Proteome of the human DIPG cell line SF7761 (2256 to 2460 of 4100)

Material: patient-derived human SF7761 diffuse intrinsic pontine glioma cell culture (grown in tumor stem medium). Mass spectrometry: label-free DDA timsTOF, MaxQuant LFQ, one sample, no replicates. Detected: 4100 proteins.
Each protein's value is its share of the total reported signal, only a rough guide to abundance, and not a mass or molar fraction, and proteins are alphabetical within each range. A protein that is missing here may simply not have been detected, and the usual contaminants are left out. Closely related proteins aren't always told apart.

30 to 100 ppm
gene	protein id
AAK1	Q2M2I8
ACACA	Q13085
ACAD10	Q6JQN1
ACAD11	Q709F0
ACADSB	P45954
ACAP2	Q15057
ACTR10	Q9NZ32
ACYP1	P07311
ADPRS	Q9NX46
AFDN	P55196
AHCYL1	O43865
AKR1C3	P42330
ANXA11	P50995
AP2S1	P53680
AP3M1	Q9Y2T2
ARFIP1	P53367
ARL6IP1	Q15041
ASAP1	Q9ULH1
ASCC3	Q8N3C0
ASH2L	Q9UBL3
ASL	P04424
ASRGL1	Q7L266
ATG3	Q9NT62
ATG4B	Q9Y4P1
ATG9A	Q7Z3C6
ATP6V0A1	Q93050
ATP6V1G2	O95670
BCAM	P50895
BCAT1	P54687
BRINP3	Q76B58
CALCRL	Q16602
CAPG	P40121
CASP6	P55212
CBX5	P45973
CCS	O14618
CDK4	P11802
CHMP3	Q9Y3E7
CHMP4B	Q9H444
CNOT9	Q92600
COG3	Q96JB2
COPS6	Q7L5N1
COPS7B	Q9H9Q2
COQ5	Q5HYK3
COX5B	P10606
CROT	Q9UKG9
CRYL1	Q9Y2S2
CSRP1	P21291
CSRP2	Q16527
CUL4A	Q13619
CWC15	Q9P013
CYP20A1	Q6UW02
CYP27A1	Q02318
CZIB	Q9NWV4
DCAF8	Q5TAQ9
DGUOK	Q16854
DIDO1	Q9BTC0
DIS3L2	Q8IYB7
DLGAP4	Q9Y2H0
DNAJC3	Q13217
DNAJC7	Q99615
DRAP1	Q14919
DTD1	Q8TEA8
EARS2	Q5JPH6
EDC3	Q96F86
EIF1AX/EIF1AY	P47813
EIF3J	O75822
EIF4B	P23588
ELP1	O95163
EMG1	Q92979
ESRRA/ESRRB	P11474
ETHE1	O95571
ETV6	P41212
EXTL2	Q9UBQ6
FAM234A	Q9H0X4
FAM50A	Q14320
FKBP15	Q5T1M5
FKBP5	Q13451
FNTA	P49354
FOLH1/FOLH1B	Q04609
FUNDC2	Q9BWH2
GABPA	Q06546
GBF1	Q92538
GGCX	P38435
GIGYF2	Q6Y7W6
GMFB	P60983
GPATCH8	Q9UKJ3
GPKOW	Q92917
GRPEL1	Q9HAV7
HACL1	Q9UJ83
HEBP2	Q9Y5Z4
HSPA14	Q0VDF9
HTRA2	O43464
IFIT1	P09914
INTS13	Q9NVM9
IPO11	Q9UI26
ITCH	Q96J02
JAGN1	Q8N5M9
KCND2	Q9NZV8
KIF13B	Q9NQT8
KIF1B	O60333
KPNA6	O60684
KRAS	P01116
LACTB	P83111
LASP1	Q14847
LEO1	Q8WVC0
LGALS8	O00214
LNPEP	Q9UIQ6
LSM1	O15116
MAGED4	Q96JG8
MAN2A2	P49641
MAP1A	P78559
MAP4K4	O95819
MDC1	Q14676
MEIS1	O00470
METAP1	P53582
MLLT1	Q03111
MOB4	Q9Y3A3
MPC1	Q9Y5U8
MPV17	P39210
MRPL44	Q9H9J2
MRPL49	Q13405
MRPL50	Q8N5N7
MRPL58	Q14197
MRPS11	P82912
MRPS34	P82930
MT-CO1	P00395
MTREX	P42285
MYBBP1A	Q9BQG0
NADK2	Q4G0N4
NDUFAF3	Q9BU61
NDUFS4	O43181
NELFCD	Q8IXH7
NMT2	O60551
NPTN	Q9Y639
NT5DC1	Q5TFE4
NT5E	P21589
NXN	Q6DKJ4
P3H3	Q8IVL6
PANX1	Q96RD7
PDXDC1	Q6P996
PECR	Q9BY49
PIP4K2C	Q8TBX8
PIP4P1	Q86T03
PNN	Q9H307
PPIL3	Q9H2H8
PPP1R18	Q6NYC8
PRKAG1	P54619
PRKAR2B	P31323
PRRC2C	Q9Y520
QSOX2	Q6ZRP7
RAB4B	P61018
RBBP5	Q15291
RBFOX2	O43251
RBM10	P98175
RIDA	P52758
RRAGC	Q9HB90
RXRG	P48443
SCAF4	O95104
SDF4	Q9BRK5
SIN3A	Q96ST3
SKIC3	Q6PGP7
SLC30A7	Q8NEW0
SLC33A1	O00400
SLK	Q9H2G2
SMARCD1	Q96GM5
SNX12	Q9UMY4
SNX9	Q9Y5X1
SOAT1	P35610
SOD3	P08294
SPON1	Q9HCB6
SRP19	P09132
SRPRB	Q9Y5M8
STK24	Q9Y6E0
STX6	O43752
STXBP3	O00186
SUPT5H	O00267
SYNE1	Q8NF91
TAGLN3	Q9UI15
TCAF1	Q9Y4C2
THOC3	Q96J01
THUMPD1	Q9NXG2
TLK1/TLK2	Q9UKI8
TMEM205	Q6UW68
TNIK	Q9UKE5
TPM2	P07951
TRAPPC4	Q9Y296
TRIP13	Q15645
TRRAP	Q9Y4A5
TTC1	Q99614
TUBGCP2	Q9BSJ2
TXN2	Q99757
UBA3	Q8TBC4
UBLCP1	Q8WVY7
UCHL3	P15374
UHRF1	Q96T88
USP11	P51784
VPS13A	Q96RL7
VPS26C	O14972
WASHC5	Q12768
WDR7	Q9Y4E6
WIPF1	O43516
YARS2	Q9Y2Z4
YES1	P07947
ZC3H14	Q6PJT7
ZKSCAN1	P17029